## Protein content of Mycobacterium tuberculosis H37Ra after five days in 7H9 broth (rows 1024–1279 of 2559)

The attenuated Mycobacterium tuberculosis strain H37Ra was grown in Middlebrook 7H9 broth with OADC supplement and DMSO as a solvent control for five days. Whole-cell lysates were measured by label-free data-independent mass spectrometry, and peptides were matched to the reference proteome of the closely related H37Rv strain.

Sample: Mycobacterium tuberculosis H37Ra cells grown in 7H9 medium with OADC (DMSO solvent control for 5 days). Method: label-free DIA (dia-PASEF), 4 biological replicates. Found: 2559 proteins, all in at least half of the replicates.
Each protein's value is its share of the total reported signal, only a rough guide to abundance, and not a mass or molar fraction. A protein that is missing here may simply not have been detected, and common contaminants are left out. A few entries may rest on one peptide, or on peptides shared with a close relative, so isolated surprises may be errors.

rank	gene_name	description	amount (%)
1024	lipB	Octanoyltransferase	0.022
1025	galE1	UDP-glucose 4-epimerase	0.022
1026	ftsX	Cell division protein FtsX	0.022
1027	ppx1	Exopolyphosphatase 1	0.022
1028	mycP2	Mycosin-2	0.022
1029	dapA	4-hydroxy-tetrahydrodipicolinate synthase	0.022
1030	vapB4	Antitoxin VapB4	0.022
1031	Rv2149c	Purine nucleoside phosphorylase Rv2149c	0.022
1032	ftsY	Signal recognition particle receptor FtsY	0.022
1033	Rv3169	Conserved protein	0.022
1034	Rv2175c	DNA-binding protein Rv2175c	0.022
1035	Rv1096	Possible glycosyl hydrolase	0.022
1036	lppM	Protein LppM	0.022
1037	Rv2324	HTH-type transcriptional regulator Rv2324	0.021
1038	glnE	Bifunctional glutamine synthetase adenylyltransferase/adenylyl-removing enzyme	0.021
1039	aldC	Probable aldehyde dehydrogenase AldC	0.021
1040	nrnA	Bifunctional oligoribonuclease and PAP phosphatase NrnA	0.021
1041	Rv2260	Lactamase_B domain-containing protein	0.021
1042	mymA	Putative FAD-containing monooxygenase MymA	0.021
1043	Rv0161	Possible oxidoreductase	0.021
1044	Rv0813c	Peroxynitrite isomerase 2	0.021
1045	cpsY	Exopolysaccharide phosphotransferase CpsY	0.021
1046	galE3	Probable UDP-glucose 4-epimerase GalE3 (Galactowaldenase) (UDP-galactose 4-epimerase) (Uridine diphosphate galactose 4-epimerase) (Uridine diphospho-galactose 4-epimerase)	0.021
1047	Rv0347	Probable conserved membrane protein	0.021
1048	relA	Bifunctional (p)ppGpp synthase/hydrolase RelA	0.021
1049	Rv1580c	Probable PhiRv1 phage protein	0.021
1050	PE_PGRS24	Uncharacterized PE-PGRS family protein PE_PGRS24	0.021
1051	cyp136	Putative cytochrome P450 136	0.021
1052	Rv1156	Conserved protein	0.021
1053	Rv2567	Uncharacterized protein Rv2567	0.021
1054	pyrG	CTP synthase	0.021
1055	PE35	PE family immunomodulator PE35	0.021
1056	Rv0313	Uncharacterized protein Rv0313	0.021
1057	Rv2216	Epimerase family protein Rv2216	0.021
1058	Rv0184	DUF2786 domain-containing protein	0.021
1059	ribBA	Riboflavin biosynthesis protein RibBA	0.021
1060	esxP	ESAT-6-like protein EsxP	0.021
1061	thiE	Thiamine-phosphate synthase	0.021
1062	embA	Probable arabinosyltransferase A	0.021
1063	Rv0269c	DNA polymerase domain-containing protein	0.021
1064	fadD23	Long-chain-fatty-acid--AMP ligase FadD23	0.021
1065	Rv0276	MPAB_Lcp_cat domain-containing protein	0.021
1066	Rv2728c	Conserved alanine rich protein	0.021
1067	Rv2285	Putative diacyglycerol O-acyltransferase Rv2285	0.021
1068	Rv2696c	Conserved alanine and glycine and valine rich protein	0.021
1069	vapB27	Antitoxin VapB27	0.021
1070	cobG	Precorrin-3B synthase CobG	0.021
1071	dsbF	Probable conserved lipoprotein DsbF	0.02
1072	fadD25	Putative fatty-acid--CoA ligase fadD25	0.02
1073	Rv0785	KsdD-like steroid dehydrogenase Rv0785	0.02
1074	Rv3092c	Probable conserved integral membrane protein	0.02
1075	Rv3104c	Possible conserved transmembrane protein	0.02
1076	oxyS	Oxidative stress response regulatory protein OxyS	0.02
1077	sdhD	Probable succinate dehydrogenase (Hydrophobic membrane anchor subunit) SdhD (Succinic dehydrogenase) (Fumarate reductase) (Fumarate dehydrogenase) (Fumaric hydrogenase)	0.02
1078	cyp138	Putative cytochrome P450 138	0.02
1079	eccC2	ESX conserved component EccC2. ESX-2 type VII secretion system protein. Possible membrane protein	0.02
1080	etfB	Electron transfer flavoprotein subunit beta	0.02
1081	ceoB	Trk system potassium uptake protein TrkA	0.02
1082	iunH	Probable nucleoside hydrolase IunH (Purine nucleosidase)	0.02
1083	Rv0394c	Possible secreted protein	0.02
1084	mazG	Nucleoside triphosphate pyrophosphohydrolase	0.02
1085	pknJ	Serine/threonine-protein kinase PknJ	0.02
1086	Rv2368c	PhoH-like protein	0.02
1087	gatA	Glutamyl-tRNA(Gln) amidotransferase subunit A	0.02
1088	argG	Argininosuccinate synthase	0.02
1089	Rv1101c	Putative transport protein Rv1101c	0.02
1090	Rv3690	Probable conserved membrane protein	0.02
1091	Rv3493c	Conserved hypothetical Mce associated alanine and valine rich protein	0.02
1092	ackA	Acetate kinase	0.02
1093	Rv2037c	Conserved transmembrane protein	0.02
1094	Rv2047c	Uncharacterized protein Rv2047c	0.02
1095	fadE31	Probable acyl-CoA dehydrogenase FadE31	0.02
1096	ahpE	Alkyl hydroperoxide reductase E	0.02
1097	Rv2205c	Uncharacterized protein Rv2205c	0.02
1098	Rv3282	Nucleoside triphosphate pyrophosphatase	0.02
1099	pgmA	phosphoglucomutase (alpha-D-glucose-1,6-bisphosphate-dependent)	0.02
1100	Rv1978	Conserved protein	0.02
1101	Rv2000	Uncharacterized protein Rv2000	0.02
1102	fdxB	Possible electron transfer protein FdxB	0.02
1103	Rv2955c	Conserved protein	0.02
1104	pknH	Serine/threonine-protein kinase PknH	0.02
1105	Rv3060c	Probable transcriptional regulatory protein (Probably GntR-family)	0.02
1106	Rv2675c	Methyltransf_25 domain-containing protein	0.02
1107	truA	tRNA pseudouridine synthase A	0.02
1108	Rv1159A	Putative pterin-4-alpha-carbinolamine dehydratase	0.02
1109	espG3	ESX-3 secretion-associated protein EspG3	0.02
1110	fadD21	Putative fatty-acid--CoA ligase FadD21	0.02
1111	Rv1558	F420H(2)-dependent quinone reductase Rv1558	0.02
1112	echA15	Probable enoyl-CoA hydratase EchA15 (Enoyl hydrase) (Unsaturated acyl-CoA hydratase) (Crotonase)	0.02
1113	Rv1747	ABC transporter ATP-binding/permease protein Rv1747	0.02
1114	folB	Dihydroneopterin aldolase	0.02
1115	recD	RecBCD enzyme subunit RecD	0.02
1116	Rv1232c	Conserved protein	0.02
1117	aroA	3-phosphoshikimate 1-carboxyvinyltransferase	0.02
1118	ctpH	Possible metal cation transporting P-type ATPase CtpH	0.02
1119	Rv2893	Possible oxidoreductase	0.019
1120	Rv2263	Possible oxidoreductase	0.019
1121	Rv2242	Uncharacterized protein Rv2242	0.019
1122	Rv0293c	Conserved protein	0.019
1123	sigB	RNA polymerase sigma factor SigB	0.019
1124	aroE	Probable shikimate 5-dehydrogenase AroE (5-dehydroshikimate reductase)	0.019
1125	vapC25	Ribonuclease VapC25	0.019
1126	ggtA	Glutathione hydrolase proenzyme	0.019
1127	TB9.4	Conserved protein TB9.4	0.019
1128	Rv0472c	Uncharacterized HTH-type transcriptional regulator Rv0472c	0.019
1129	mmpL4	Siderophore exporter MmpL4	0.019
1130	metZ	O-succinylhomoserine sulfhydrylase	0.019
1131	Rv0547c	Fatty acyl-CoA reductase Rv0547c	0.019
1132	Rv2750	Uncharacterized oxidoreductase Rv2750	0.019
1133	Rv2529	ERCC4 domain-containing protein	0.019
1134	pks9	Probable polyketide synthase Pks9	0.019
1135	ispD	2-C-methyl-D-erythritol 4-phosphate cytidylyltransferase	0.019
1136	lipL	Esterase/beta-lactamase LipL	0.019
1137	corA	Magnesium transport protein CorA	0.019
1138	Rv1476	Membrane protein Rv1476	0.019
1139	plsB	Glycerol-3-phosphate acyltransferase	0.019
1140	dcd	dCTP deaminase, dUMP-forming	0.019
1141	Rv3480c	Putative diacyglycerol O-acyltransferase Rv3480c	0.019
1142	echA1	Probable enoyl-CoA hydratase EchA1 (Enoyl hydrase) (Unsaturated acyl-CoA hydratase) (Crotonase)	0.019
1143	Rv0760c	Conserved protein	0.019
1144	cdsA	Phosphatidate cytidylyltransferase	0.019
1145	scoA	Probable succinyl-CoA:3-ketoacid coenzyme A transferase subunit A	0.019
1146	lipT	Carboxylic ester hydrolase	0.019
1147	apa	Alanine and proline-rich secreted protein Apa	0.019
1148	Rv2958c	PGL/p-HBAD biosynthesis glycosyltransferase Rv2958c	0.019
1149	Rv3527	Ferredoxin	0.019
1150	Rv3179	Conserved protein	0.019
1151	mazE7	Antitoxin MazE7	0.019
1152	Rv0811c	Conserved protein	0.018
1153	cinA	CinA-like protein	0.018
1154	Rv0263c	AHS2 domain-containing protein	0.018
1155	add	Adenosine deaminase	0.018
1156	rplW	Large ribosomal subunit protein uL23	0.018
1157	Rv1487	Conserved membrane protein	0.018
1158	Rv2632c	Uncharacterized protein Rv2632c	0.018
1159	rplF	Large ribosomal subunit protein uL6	0.018
1160	Rv0079	Dormancy associated translation inhibitor	0.018
1161	fadB5	Possible oxidoreductase FadB5	0.018
1162	leuC	3-isopropylmalate dehydratase large subunit	0.018
1163	fmt	Methionyl-tRNA formyltransferase	0.018
1164	embR	Transcriptional regulatory protein EmbR	0.018
1165	csm6	CRISPR system endoribonuclease Csm6	0.018
1166	truB	tRNA pseudouridine synthase B	0.018
1167	Rv2306c	Uncharacterized protein Rv2306c	0.018
1168	citE	Citrate lyase subunit beta-like protein	0.018
1169	prrB	Sensor-type histidine kinase PrrB	0.018
1170	Rv3201c	DNA helicase	0.018
1171	Rv0108c	DUF3883 domain-containing protein	0.018
1172	Rv3644c	Possible DNA polymerase	0.018
1173	Rv2169c	Probable conserved transmembrane protein	0.018
1174	leuS	Leucine--tRNA ligase	0.018
1175	Rv3726	Possible dehydrogenase	0.018
1176	galU	UTP--glucose-1-phosphate uridylyltransferase	0.018
1177	mmsA	Probable methylmalonate-semialdehyde dehydrogenase MmsA (Methylmalonic acid semialdehyde dehydrogenase) (MMSDH)	0.018
1178	hisE	Phosphoribosyl-ATP pyrophosphatase	0.018
1179	nrp	Isonitrile lipopeptide synthase	0.018
1180	fadD12	Possible long-chain-fatty-acid--CoA ligase FadD12 (Fatty-acid-CoA synthetase) (Fatty-acid-CoA synthase)	0.018
1181	Rv0898c	Uncharacterized protein Rv0898c	0.018
1182	Rv3651	DUF5593 domain-containing protein	0.018
1183	Rv1685c	HTH tetR-type domain-containing protein	0.018
1184	otsB	Trehalose-phosphate phosphatase	0.018
1185	Rv2826c	Nucleotidyl transferase AbiEii/AbiGii toxin family protein	0.018
1186	Rv2574	Uncharacterized protein Rv2574	0.018
1187	lpqL	Probable lipoprotein aminopeptidase LpqL	0.018
1188	murI	Glutamate racemase	0.017
1189	papA2	Trehalose-2-sulfate acyltransferase PapA2	0.017
1190	menD	2-succinyl-5-enolpyruvyl-6-hydroxy-3-cyclohexene-1-carboxylate synthase	0.017
1191	eccCa1	ESX-1 secretion system protein EccCa1	0.017
1192	Rv0074	Conserved protein	0.017
1193	Rv2212	Uncharacterized protein Rv2212	0.017
1194	fadE16	Possible acyl-CoA dehydrogenase FadE16	0.017
1195	accA1	Biotin-dependent 3-methylcrotonyl-coenzyme A carboxylase alpha1 subunit	0.017
1196	typA	50S ribosomal subunit assembly factor BipA	0.017
1197	glfT2	Galactofuranosyltransferase GlfT2	0.017
1198	mfd	Transcription-repair-coupling factor	0.017
1199	mycP1	Mycosin-1	0.017
1200	Rv1312	Uncharacterized protein Rv1312	0.017
1201	ppnK	NAD kinase	0.017
1202	Rv3762c	Possible hydrolase	0.017
1203	dacB2	D-alanyl-D-alanine carboxypeptidase DacB2	0.017
1204	coaX	Type III pantothenate kinase	0.017
1205	Rv3482c	Probable conserved membrane protein	0.017
1206	fprA	NADPH-ferredoxin reductase FprA	0.017
1207	dinG	ATP-dependent helicase DinG	0.017
1208	Rv3645	Probable conserved transmembrane protein	0.017
1209	ung	Uracil-DNA glycosylase	0.017
1210	Rv1062	PNPLA domain-containing protein	0.017
1211	Rv0133	GCN5-related N-acetyltransferase	0.017
1212	atpB	ATP synthase subunit a	0.017
1213	glgE	Alpha-1,4-glucan:maltose-1-phosphate maltosyltransferase	0.017
1214	esxD	ESAT-6-like protein EsxD	0.017
1215	Rv0038	UPF0301 protein Rv0038	0.017
1216	Rv0316	Possible muconolactone isomerase	0.017
1217	Rv3087	Putative diacyglycerol O-acyltransferase Rv3087	0.017
1218	Rv3817	Possible phosphotransferase	0.017
1219	fadB4	Probable NADPH quinone oxidoreductase FadB4 (NADPH:quinone reductase) (Zeta-crystallin)	0.017
1220	Rv2348c	PPE family protein	0.017
1221	amt	Ammonium transporter	0.017
1222	ndh	Type II NADH:quinone oxidoreductase Ndh	0.017
1223	Rv0406c	Beta lactamase like protein	0.017
1224	esxG	ESAT-6-like protein EsxG	0.017
1225	Rv1508c	Probable membrane protein	0.017
1226	Rv0484c	Uncharacterized oxidoreductase Rv0484c	0.017
1227	Rv2327	Conserved protein	0.017
1228	Rv0740	Protein Rv0740	0.017
1229	hsaG	Propanal dehydrogenase (CoA-propanoylating)	0.017
1230	amiB2	Putative amidase AmiB2	0.017
1231	Rv1632c	DUF402 domain-containing protein	0.017
1232	Rv3329	Probable aminotransferase Rv3329	0.017
1233	narS	Sensor histidine kinase NarS	0.017
1234	Rv3693	Possible conserved membrane protein	0.017
1235	sseC2/sseC1	Uncharacterized protein Rv0814c	0.017
1236	mqo	Probable malate:quinone oxidoreductase	0.016
1237	Rv0180c	Probable conserved transmembrane protein	0.016
1238	rip1	Zinc metalloprotease Rip1	0.016
1239	carB	Carbamoyl phosphate synthase large chain	0.016
1240	pbpA	Peptidoglycan D,D-transpeptidase PbpA	0.016
1241	kstR2	HTH-type transcriptional repressor KstR2	0.016
1242	Rv1431	Conserved membrane protein	0.016
1243	Rv1363c	Uncharacterized protein Rv1363c	0.016
1244	Rv1496	Probable GTPase Rv1496	0.016
1245	Rv0941c	STAS domain-containing protein	0.016
1246	tyrS	Tyrosine--tRNA ligase	0.016
1247	Rv3143	Uncharacterized response regulatory protein Rv3143	0.016
1248	Rv3093c	Hypothetical oxidoreductase	0.016
1249	pta	Phosphate acetyltransferase	0.016
1250	Rv1501	Uncharacterized protein Rv1501	0.016
1251	sdhB	succinate dehydrogenase	0.016
1252	Rv3732	Conserved protein	0.016
1253	ponA1	Penicillin-binding protein 1A	0.016
1254	moaC2	Cyclic pyranopterin monophosphate synthase 2	0.016
1255	Rv2375	Antitoxin VapB	0.016
1256	purB	Adenylosuccinate lyase	0.016
1257	ephA	Epoxide hydrolase A	0.016
1258	Rv0810c	DUF3073 domain-containing protein	0.016
1259	sigD	ECF RNA polymerase sigma factor SigD	0.016
1260	Rv1574	Probable PhiRv1 phage related protein	0.016
1261	dyp	Dye-decolorizing peroxidase	0.016
1262	pknK	Serine/threonine-protein kinase PknK	0.016
1263	Rv0756c	ABC transporter	0.016
1264	Rv0232	Probable transcriptional regulatory protein (Probably TetR/AcrR-family)	0.016
1265	fadD26	Long-chain-fatty-acid--AMP ligase FadD26	0.016
1266	pmt	Polyprenol-phosphate-mannose--protein mannosyltransferase	0.016
1267	Rv0492c	Uncharacterized GMC-type oxidoreductase Rv0492c	0.016
1268	Rv0597c	ATP-binding protein	0.016
1269	bacA	Hydrophilic compounds import ATP-binding/permease protein BacA	0.016
1270	Rv1762c	Encapsulin nanocompartment protein Rv1762c	0.016
1271	Rv0574c	Probable polyglutamine synthesis accessory protein Rv0574c	0.016
1272	Rv2314c	Conserved protein	0.016
1273	moaC3	Cyclic pyranopterin monophosphate synthase 3	0.016
1274	Rv2114	Conserved protein	0.016
1275	uvrB	UvrABC system protein B	0.016
1276	Rv1255c	Uncharacterized HTH-type transcriptional regulator Rv1255c	0.016
1277	Rv0274	Conserved protein	0.016
1278	Rv3196A	TetR family transcriptional regulator	0.016
1279	glnH	Probable glutamine-binding lipoprotein GlnH (GLNBP)	0.016